Whole-cell proteome of DMSO-treated Acinetobacter baumannii ATCC 19606 (rows 1–281 of 2248)

Acinetobacter baumannii is a Gram-negative, multidrug-resistant hospital pathogen. Cells of the type strain ATCC 19606 were exposed to the solvent DMSO alone as a control for treatment with the antibiotic xanthocillin X, and their total protein was measured.

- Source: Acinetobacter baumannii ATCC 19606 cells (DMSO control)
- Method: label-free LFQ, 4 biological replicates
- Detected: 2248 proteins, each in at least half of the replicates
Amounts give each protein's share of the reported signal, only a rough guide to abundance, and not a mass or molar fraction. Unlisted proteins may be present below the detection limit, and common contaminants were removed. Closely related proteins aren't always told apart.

Elongation factor Tu (tuf) [D0CG85]: 2.4%; Elongation factor G (fusA) [D0C9P8]: 1.6%; 60 kDa chaperonin (groL) [D0CBD9]: 1.5%; Malate dehydrogenase (mdh) [D0CD53]: 1.4%; Aconitate hydratase B (acnB) [D0C632]: 1%; Succinate--CoA ligase (sucC) [D0CDT5]: 0.83%; ATP synthase subunit beta (atpD) [D0CEK4]: 0.83%; DNA-directed RNA polymerase subunit beta (rpoB) [D0CB17]: 0.82%; 4-aminobutyrate transaminase (gabT) [D0CCF6]: 0.8%; Elongation factor Ts (tsf) [D0CC75]: 0.77%; Electron transfer flavoprotein subunit alpha (etfA) [D0CBH8]: 0.74%; DNA-directed RNA polymerase subunit beta (rpoC) [D0CB16]: 0.65%; Trigger factor (tig) [D0CAH2]: 0.65%; Chaperone protein DnaK (dnaK) [D0CFX9]: 0.65%; 50S ribosomal protein L7/L12 (rplL) [D0CB18]: 0.61%; 50S ribosomal protein L1 (rplA) [D0CB20]: 0.6%; 30S ribosomal protein S1 (rpsA) [D0C7Q6]: 0.59%; Isocitrate dehydrogenase (HMPREF0010_02224) [D0CBU4]: 0.59%; ATP synthase subunit alpha (atpA) [D0CEK6]: 0.59%; Pyruvate dehydrogenase E1 component (aceE) [D0CFL4]: 0.58%; 30S ribosomal protein S3 (rpsC) [D0CD03]: 0.51%; Alkyl hydroperoxide reductase C (ahpC) [D0CFW7]: 0.5%; Oxoglutarate dehydrogenase (Succinyl-transferring), E1 component (sucA) [D0CDT2]: 0.5%; Succinate dehydrogenase flavoprotein subunit (sdhA) [D0CDS9]: 0.49%; Superoxide dismutase (sodB) [D0CC56]: 0.48%; Succinate--CoA ligase (sucD) [D0CDT6]: 0.47%; Phosphoenolpyruvate synthase (ppsA) [D0C5Z7]: 0.47%; 50S ribosomal protein L2 (rplB) [D0CD00]: 0.47%; Phosphoenolpyruvate carboxykinase (pckG) [D0CBD4]: 0.46%; Dihydrolipoyllysine-residue succinyltransferase component of 2-oxoglutarate dehydrogenase complex (sucB) [D0CDT3]: 0.46%.
Glyceraldehyde-3-phosphate dehydrogenase (gap) [D0CBS2]: 0.43%; 30S ribosomal protein S2 (rpsB) [D0CC74]: 0.43%; Peptidyl-prolyl cis-trans isomerase (cyp) [D0C653]: 0.43%; OmpA family protein (HMPREF0010_01378) [D0C9R5]: 0.43%; Fatty acid oxidation complex subunit alpha (fadB) [D0CAZ9]: 0.43%; Enolase (eno) [D0C6Q5]: 0.41%; Tat pathway signal sequence domain protein (HMPREF0010_02865) [D0CDN5]: 0.41%; 50S ribosomal protein L4 (rplD) [D0CCZ8]: 0.4%; 50S ribosomal protein L5 (rplE) [D0CD09]: 0.4%; Uncharacterized protein (HMPREF0010_03516) [D0CF50]: 0.39%; Endoribonuclease L-PSP (HMPREF0010_03237) [D0CEQ7]: 0.39%; Succinate dehydrogenase iron-sulfur subunit (sQR) [D0CDT0]: 0.38%; 30S ribosomal protein S5 (rpsE) [D0CD14]: 0.37%; 50S ribosomal protein L11 (rplK) [D0CB21]: 0.36%; Electron transfer flavoprotein subunit beta (etfB) [D0CBH7]: 0.36%; Vitamin B12-dependent ribonucleotide reductase (HMPREF0010_01248) [D0C9D5]: 0.36%; Elongation factor Tu C-terminal domain protein (HMPREF0010_01362) [D0C9P9]: 0.36%; 30S ribosomal protein S7 (rpsG) [D0C9P7]: 0.36%; Outer membrane insertion signal domain protein (HMPREF0010_01940) [D0CB10]: 0.35%; Toluene tolerance protein Ttg2D (ttg2D) [D0CCX7]: 0.35%; META domain protein (HMPREF0010_01565) [D0C907]: 0.35%; Polyribonucleotide nucleotidyltransferase (pnp) [D0CAU8]: 0.34%; 50S ribosomal protein L17 (rplQ) [D0CD23]: 0.34%; Carbamoyl-phosphate synthase large chain (carB) [D0CBB7]: 0.33%; 50S ribosomal protein L14 (rplN) [D0CD07]: 0.33%; Aminotransferase (HMPREF0010_03266) [D0CET6]: 0.33%; Succinate-semialdehyde dehydrogenase (HMPREF0010_02437) [D0CCF7]: 0.32%; DNA-binding protein HU-beta (hupB) [D0C7L3]: 0.31%; Acetylornithine aminotransferase (astC) [D0CCU4]: 0.31%; 50S ribosomal protein L6 (rplF) [D0CD12]: 0.3%.
Dihydrolipoyl dehydrogenase (lpdA) [D0CDT4]: 0.3%; Malate dehydrogenase (Oxaloacetate-decarboxylating) (NADP(+)) (HMPREF0010_02340) [D0CC60]: 0.3%; Phosphoribosylformylglycinamidine synthase (purL) [D0CBM2]: 0.3%; D-amino acid dehydrogenase (dadA) [D0CEQ9]: 0.3%; Dihydrolipoamide acetyltransferase component of pyruvate dehydrogenase complex (aceF) [D0CFL5]: 0.29%; Outer membrane porin, OprD family (HMPREF0010_02015) [D0CB85]: 0.29%; ATP synthase epsilon chain (atpC) [D0CEK3]: 0.29%; DNA-directed RNA polymerase subunit alpha (rpoA) [D0CD22]: 0.29%; 50S ribosomal protein L10 (rplJ) [D0CB19]: 0.29%; 50S ribosomal protein L9 (rplI) [D0C5Y8]: 0.29%; Enoyl-[acyl-carrier-protein] reductase (fabI) [D0CAD5]: 0.29%; 30S ribosomal protein S10 (rpsJ) [D0CCZ6]: 0.29%; 50S ribosomal protein L15 (rplO) [D0CD16]: 0.28%; Outer membrane protein Omp38 (omp38) [Q6RYW5]: 0.28%; Fumarate hydratase class I (HMPREF0010_01747) [D0CAG7]: 0.28%; 50S ribosomal protein L3 (rplC) [D0CCZ7]: 0.28%; Acyl-CoA dehydrogenase, C-terminal domain protein (HMPREF0010_02738) [D0CDA8]: 0.28%; Glutathione peroxidase (HMPREF0010_03181) [D0CEK1]: 0.28%; Beta-lactamase (HMPREF0010_02318) [D0CC38]: 0.28%; 2,3,4,5-tetrahydropyridine-2,6-dicarboxylate N-succinyltransferase (dapD) [D0CBN5]: 0.27%; Transcriptional regulatory protein RstA (rstA) [D0C9D6]: 0.27%; GMP synthase [glutamine-hydrolyzing] (guaA) [D0CEM7]: 0.27%; Malate synthase G (glcB) [D0C7P8]: 0.26%; Aspartate--tRNA(Asp/Asn) ligase (aspS) [D0CD98]: 0.26%; Succinate CoA transferase (HMPREF0010_02483) [D0CCK3]: 0.26%; Argininosuccinate synthase (argG) [D0CDZ2]: 0.25%; NADH-quinone oxidoreductase (nuoG) [D0C9E5]: 0.25%; Spore Coat Protein U domain protein (HMPREF0010_00109) [D0C5S9]: 0.25%; 30S ribosomal protein S8 (rpsH) [D0CD11]: 0.25%; Adenosylhomocysteinase (ahcY) [D0CC64]: 0.25%.
Phosphoenolpyruvate carboxylase (ppc) [D0CF93]: 0.24%; 50S ribosomal protein L19 (rplS) [D0CCR8]: 0.24%; 30S ribosomal protein S4 (rpsD) [D0CD21]: 0.24%; Aminotransferase (aspC) [D0CBR5]: 0.24%; Beta-ketoacyl-acyl-carrier-protein synthase I (fabB) [D0C9P4]: 0.23%; ATP synthase subunit delta (atpH) [D0CEK7]: 0.23%; Putative acriflavine resistance protein A (HMPREF0010_00593) [D0C763]: 0.23%; Quinoprotein glucose dehydrogenase (gcd) [D0CDE5]: 0.23%; Cell division protein FtsZ (ftsZ) [D0CFL0]: 0.23%; Thioredoxin (trxA) [D0CA67]: 0.22%; Translation initiation factor IF-2 (infB) [D0CAX1]: 0.22%; Ribosome-recycling factor (frr) [D0C6G8]: 0.22%; NADH-quinone oxidoreductase subunit F (nuoF) [D0C9E4]: 0.22%; Valine--tRNA ligase (valS) [D0CDP4]: 0.22%; Pleiotropic regulatory protein DegT (degT) [D0CEV4]: 0.22%; Urocanate hydratase (hutU) [D0CFE0]: 0.22%; Ketol-acid reductoisomerase (NADP(+)) (ilvC) [D0CAC5]: 0.21%; Nucleoside diphosphate kinase (ndk) [D0CAF1]: 0.21%; Acyl-CoA dehydrogenase, C-terminal domain protein (HMPREF0010_02737) [D0CDA7]: 0.21%; Tetratricopeptide repeat family protein (HMPREF0010_00917) [D0C837]: 0.21%; Pyruvate carboxylase subunit A (pycA) [D0C8R9]: 0.21%; Coproporphyrinogen oxidase (hemF) [D0CCW8]: 0.21%; Aconitate hydratase (acnA) [D0CAB6]: 0.21%; ErfK/YbiS/YcfS/YnhG (HMPREF0010_02313) [D0CC33]: 0.21%; Chaperone protein ClpB (clpB) [D0CEH1]: 0.21%; ATP synthase subunit b (atpF) [D0CEK8]: 0.21%; Aspartate carbamoyltransferase (pyrB) [D0CEH6]: 0.2%; 10 kDa chaperonin (groS) [D0CBD8]: 0.2%; ATP-binding cassette protein, ChvD family (ettA) [D0CCL0]: 0.2%; 30S ribosomal protein S9 (rpsI) [D0CG36]: 0.2%.
Chaperone protein HtpG (htpG) [D0CB08]: 0.2%; 30S ribosomal protein S11 (rpsK) [D0CD20]: 0.2%; Fructose-1,6-bisphosphate aldolase (fba) [D0C7T3]: 0.2%; Alanine--tRNA ligase (alaS) [D0CEF9]: 0.2%; Phosphoglycerate kinase (pgk) [D0C7T5]: 0.2%; LysM domain protein (HMPREF0010_02962) [D0CDY2]: 0.19%; Peptidase M16 inactive domain protein (HMPREF0010_02233) [D0CBV3]: 0.19%; Acetyl-coenzyme A carboxylase carboxyl transferase subunit alpha (accA) [D0CA65]: 0.19%; 5-oxoprolinase subunit A (pxpA) [D0C8S2]: 0.19%; ATP synthase gamma chain (atpG) [D0CEK5]: 0.19%; Uncharacterized protein (HMPREF0010_02166) [D0CBN6]: 0.19%; Transcription termination/antitermination protein NusA (nusA) [D0CAX2]: 0.19%; Inorganic pyrophosphatase (ppa) [D0CB86]: 0.19%; Aspartate-semialdehyde dehydrogenase (asd) [D0CAN1]: 0.18%; Pyrimidine/purine nucleoside phosphorylase (ppnP) [D0CAY2]: 0.18%; NADH-quinone oxidoreductase subunit C/D (nuoD) [D0C9E2]: 0.18%; N-succinylglutamate 5-semialdehyde dehydrogenase (astD) [D0CCU6]: 0.18%; Inosine-5-monophosphate dehydrogenase (guaB) [D0CF46]: 0.18%; Homoserine dehydrogenase (HMPREF0010_01988) [D0CB58]: 0.17%; Uncharacterized protein (HMPREF0010_03695) [D0CG15]: 0.17%; Septum site-determining protein MinD (minD) [D0C9R1]: 0.17%; Glutamine synthetase (glnA) [D0CC50]: 0.17%; Threonine synthase (thrC) [D0CB59]: 0.17%; 3-oxoacyl-[acyl-carrier-protein] reductase (fabG) [D0C9K7]: 0.17%; Adenylosuccinate lyase (purB) [D0CBY3]: 0.17%; Outer membrane protein assembly factor BamD (yfiO) [D0C9M4]: 0.17%; 50S ribosomal protein L24 (rplX) [D0CD08]: 0.16%; Glycine--tRNA ligase beta subunit (glyS) [D0CCV7]: 0.16%; Porin (HMPREF0010_02773) [D0CDE3]: 0.16%; Peptidase, M48 family (HMPREF0010_03145) [D0CEG5]: 0.16%.
Tex-like protein N-terminal domain protein (HMPREF0010_02486) [D0CCK6]: 0.16%; Chaperone SurA (surA) [D0C7T2]: 0.16%; SCP2 domain-containing protein (HMPREF0010_02076) [D0CBE6]: 0.16%; RNA polymerase sigma factor RpoD (rpoD) [D0CDS0]: 0.16%; Periplasmic serine endoprotease DegP-like (mucD) [D0CBP8]: 0.16%; Phenylalanine--tRNA ligase beta subunit (pheT) [D0CA71]: 0.16%; Electron transfer flavoprotein-ubiquinone oxidoreductase (etfdh) [D0CAT3]: 0.16%; Oxidoreductase, NAD-binding domain protein (HMPREF0010_03286) [D0CEV6]: 0.15%; 4-hydroxy-tetrahydrodipicolinate synthase (dapA) [D0CFC3]: 0.15%; 50S ribosomal protein L23 (rplW) [D0CCZ9]: 0.15%; 50S ribosomal protein L18 (rplR) [D0CD13]: 0.15%; 50S ribosomal protein L22 (rplV) [D0CD02]: 0.15%; Outer membrane protein assembly factor BamA (yaeT) [D0C6H3]: 0.15%; Protein GrpE (grpE) [D0CFX8]: 0.15%; 30S ribosomal protein S15 (rpsO) [D0CAU9]: 0.15%; Leucine--tRNA ligase (leuS) [D0CAC9]: 0.15%; Diaminobutyrate decarboxylase (ddc) [D0CBX1]: 0.15%; Cold shock-like protein CspG (cspG) [D0C5N7]: 0.15%; Branched-chain-amino-acid aminotransferase (ilvE) [D0CD87]: 0.15%; N-succinylarginine dihydrolase (astB) [D0CCU7]: 0.15%; Serine-type D-Ala-D-Ala carboxypeptidase (dacF) [D0CBY8]: 0.15%; Signal recognition particle protein (ffh) [D0C9I2]: 0.14%; 30S ribosomal protein S13 (rpsM) [D0CD19]: 0.14%; Threonine--tRNA ligase (thrS) [D0CA83]: 0.14%; Dihydroxy-acid dehydratase (ilvD) [D0CF88]: 0.14%; D-alanine--D-alanine ligase (ddl) [D0CFK7]: 0.14%; Biotin carboxylase (accC) [D0C6C8]: 0.14%; Adenylosuccinate synthetase (purA) [D0CEG3]: 0.14%; Uncharacterized protein (HMPREF0010_01535) [D0C8X7]: 0.14%; Transketolase (tkt) [D0C7V9]: 0.14%.
Uncharacterized protein (HMPREF0010_03167) [D0CEI7]: 0.14%; Acetyl-CoA C-acetyltransferase (HMPREF0010_00646) [D0C7B6]: 0.14%; Acetyl-coenzyme A carboxylase carboxyl transferase subunit beta (accD) [D0CDC5]: 0.14%; Hemolysin (HMPREF0010_01099) [D0C8L9]: 0.14%; Curli production assembly/transport component CsgG (HMPREF0010_03012) [D0CE32]: 0.14%; 1-(5-phosphoribosyl)-5-[(5-phosphoribosylamino)methylideneamino] imidazole-4-carboxamide isomerase (hisA) [D0CCJ6]: 0.14%; DUF4468 domain-containing protein (HMPREF0010_00007) [D0C5H7]: 0.14%; LemA family protein (HMPREF0010_02525) [D0CCP5]: 0.14%; Arginine--tRNA ligase (argS) [D0CEL9]: 0.14%; ATP-dependent Clp protease proteolytic subunit (clpP) [D0CAH1]: 0.14%; Glutamine--fructose-6-phosphate aminotransferase [isomerizing] (glmS) [D0CFE8]: 0.14%; Aspartokinase (HMPREF0010_03076) [D0CE96]: 0.13%; 3-ketoacyl-CoA thiolase (fadA) [D0CB00]: 0.13%; Carbonate dehydratase (cah) [D0C8W2]: 0.13%; Peptidase, S41 family (HMPREF0010_01735) [D0CAF5]: 0.13%; 50S ribosomal protein L29 (rpmC) [D0CD05]: 0.13%; Tyrosine--tRNA ligase (tyrS) [D0CG20]: 0.13%; Transaldolase (tal) [D0C6A4]: 0.13%; Membrane alanyl aminopeptidase (pepN) [D0C668]: 0.13%; Long-chain-fatty-acid--CoA ligase (fadD) [D0CB89]: 0.13%; Phosphoribosylaminoimidazole-succinocarboxamide synthase (purC) [D0CFC1]: 0.13%; ATP-dependent Clp protease ATP-binding subunit ClpX (clpX) [D0CAH0]: 0.13%; 30S ribosomal protein S16 (rpsP) [D0CCR5]: 0.13%; Putative aldehyde dehydrogenase DhaS (HMPREF0010_02252) [D0CBX2]: 0.13%; Isocitrate dehydrogenase (icd) [D0CBU6]: 0.13%; Nucleotide sugar dehydrogenase (HMPREF0010_03287) [D0CEV7]: 0.13%; Serine--tRNA ligase (serS) [D0CDR0]: 0.13%; NAD-dependent malic enzyme (maeA) [D0CEL8]: 0.13%; UPF0234 protein HMPREF0010_02697 (HMPREF0010_02697) [D0CD67]: 0.13%; L-asparaginase, type II (HMPREF0010_00913) [D0C833]: 0.13%.
Lysine--tRNA ligase (lysS) [D0C8X6]: 0.13%; Putative acetyl-CoA carboxylase, biotin carboxylase subunit (HMPREF0010_01010) [D0C8D0]: 0.13%; Bifunctional protein PutA (HMPREF0010_00831) [D0C7V1]: 0.13%; Rod shape-determining protein MreB (mreB) [D0CDK8]: 0.13%; 30S ribosomal protein S17 (rpsQ) [D0CD06]: 0.13%; Protein CsuC (csuC) [D0C5T2]: 0.13%; Malonyl CoA-acyl carrier protein transacylase (fabD) [D0C9K6]: 0.13%; L-lactate dehydrogenase (lldD) [D0CET8]: 0.13%; 2,3-bisphosphoglycerate-independent phosphoglycerate mutase (gpmI) [D0CB65]: 0.13%; GTP-binding protein TypA (typA) [D0CDF8]: 0.12%; Biotin carboxyl carrier protein of acetyl-CoA carboxylase (accB) [D0C6C9]: 0.12%; Elongation factor P (efp) [D0CC02]: 0.12%; ATP-dependent zinc metalloprotease FtsH (hflB) [D0CBC3]: 0.12%; Universal stress protein (HMPREF0010_00274) [D0C694]: 0.12%; S-adenosylmethionine synthase (metK) [D0C7W0]: 0.12%; Isoleucine--tRNA ligase (ileS) [D0CF38]: 0.12%; DNA gyrase subunit B (gyrB) [D0CG10]: 0.12%; 50S ribosomal protein L30 (rpmD) [D0CD15]: 0.12%; Protein-export protein SecB (secB) [D0CAE1]: 0.12%; Proline--tRNA ligase (proS) [D0CDH4]: 0.12%; 30S ribosomal protein S6 (rpsF) [D0C5Z0]: 0.12%; DJ-1/PfpI family protein (HMPREF0010_00188) [D0C608]: 0.12%; Single-strand binding family protein (HMPREF0010_03547) [D0CF81]: 0.12%; Monothiol glutaredoxin, Grx4 family (grxD) [D0C6L1]: 0.12%; 2-methylisocitrate dehydratase, Fe/S-dependent (acnD) [D0CET2]: 0.12%; Phosphoserine aminotransferase (serC) [D0CBI9]: 0.12%; Gamma-glutamyl phosphate reductase (proA) [D0CAF9]: 0.11%; Outer membrane efflux protein OprM (oprM) [D0CDQ0]: 0.11%; Catalase (HMPREF0010_00992) [D0C8B2]: 0.11%; 50S ribosomal protein L16 (rplP) [D0CD04]: 0.11%.
UTP--glucose-1-phosphate uridylyltransferase (galU) [D0CEU5]: 0.11%; KHG/KDPG aldolase (eda) [D0CAG3]: 0.11%; Oxidoreductase, short chain dehydrogenase/reductase family protein (HMPREF0010_03474) [D0CFI3]: 0.11%; Phosphoribosylformylglycinamidine cyclo-ligase (purM) [D0CBK1]: 0.11%; Putative ribosomal subunit interface protein (HMPREF0010_03483) [D0CFJ2]: 0.11%; Type VI secretion ATPase, ClpV1 family (clpV) [D0C8N4]: 0.11%; Tyrosine-protein kinase Ptk (ptk) [D0CEW0]: 0.11%; Thiol:disulfide interchange protein (HMPREF0010_03351) [D0CF21]: 0.11%; Nitrogen regulatory protein P-II (HMPREF0010_02007) [D0CB77]: 0.11%; 30S ribosomal protein S14 (rpsN) [D0CD10]: 0.11%; Ribonuclease E (rne) [D0CAR1]: 0.11%; Amidophosphoribosyltransferase (purF) [D0C5P7]: 0.11%; Phosphoribosylamine--glycine ligase (purD) [D0C5X4]: 0.11%; Phosphogluconate dehydratase (edd) [D0CAG4]: 0.11%; Acyl carrier protein (acpP) [D0C9K8]: 0.11%; 30S ribosomal protein S19 (rpsS) [D0CD01]: 0.11%; Isovaleryl-CoA dehydrogenase, mitochondrial (iVD) [D0C8C7]: 0.11%; Adenylate kinase (adk) [D0C902]: 0.11%; Phenylalanine--tRNA ligase alpha subunit (pheS) [D0CA72]: 0.11%; Bifunctional protein FolD (folD) [D0CBC8]: 0.1%; Type VI secretion protein IcmF (icmF) [D0C8N8]: 0.1%; Amino_oxidase domain-containing protein (HMPREF0010_02441) [D0CCG1]: 0.1%; Transcription termination factor Rho (rho) [D0CA68]: 0.1%; Uncharacterized protein (HMPREF0010_02162) [D0CBN2]: 0.1%; Endopeptidase La (lon) [D0C910]: 0.1%; RNA-binding protein Hfq (hfq) [D0C648]: 0.1%; Fructose-1,6-bisphosphatase class 1 (fbp) [D0CBL0]: 0.1%; Putative hydro-lyase HMPREF0010_01151 (HMPREF0010_01151) [D0C8S1]: 0.1%; Transcriptional regulatory protein OmpR (ompR) [D0CCK5]: 0.1%; UDP-glucose 4-epimerase (galE) [D0CEU2]: 0.1%.
Methionine synthase, vitamin-B12 independent (HMPREF0010_01234) [D0C9C1]: 0.1%; CTP synthase (pyrG) [D0C6Q3]: 0.1%; Glycerol-3-phosphate acyltransferase (plsB) [D0CCY6]: 0.1%; NLPA lipoprotein (HMPREF0010_03008) [D0CE28]: 0.1%; Protein DrgA (drgA) [D0CBF6]: 0.1%; Oligopeptidase A (prlC) [D0CD33]: 0.1%; Cysteine synthase (cysK) [D0CBA7]: 0.099%; Diaminobutyrate--2-oxoglutarate transaminase (dat) [D0CBX0]: 0.099%; Outer membrane protein (HMPREF0010_00354) [D0C6H4]: 0.099%; TonB-dependent siderophore receptor (HMPREF0010_00727) [D0C7J7]: 0.098%; Peptidase, M23 family (HMPREF0010_02272) [D0CBZ2]: 0.098%.

Translation elongation factors Tu and G, the GroEL chaperonin and tricarboxylic acid cycle enzymes such as malate dehydrogenase, aconitase and succinyl-CoA ligase are among the most abundant proteins. This fits the strictly aerobic, oxidative metabolism of this bacterium.